**PADG_11950 RanBD1 domain-containing protein, Paracoccidioides brasiliensis**

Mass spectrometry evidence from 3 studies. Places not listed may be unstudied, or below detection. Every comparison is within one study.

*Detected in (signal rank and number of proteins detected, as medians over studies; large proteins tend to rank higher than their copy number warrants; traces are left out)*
* cultured cells: #130 of 1000 (2 studies, 24 to 240)
* yeast cells: #210 of 1200 (1 study)

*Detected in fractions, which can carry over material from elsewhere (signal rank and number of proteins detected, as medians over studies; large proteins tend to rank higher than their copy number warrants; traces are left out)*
* cultured cells, extracellular vesicles: #190 of 660 (1 study)